Title: CNTNAP1 (Contactin associated protein 1), Sus scrofa

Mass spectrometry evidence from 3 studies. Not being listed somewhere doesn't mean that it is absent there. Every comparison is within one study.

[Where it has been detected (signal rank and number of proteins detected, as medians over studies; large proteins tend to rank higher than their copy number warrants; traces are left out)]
- caudate nucleus — #190 of 5100 (1 study)
- cerebral cortex — #700 of 4600 (1 study)
- pituitary gland — #3300 of 6400 (1 study)

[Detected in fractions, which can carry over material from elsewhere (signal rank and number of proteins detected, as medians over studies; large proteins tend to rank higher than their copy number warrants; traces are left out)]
- kidney, cytosol — #470 of 1600 (1 study)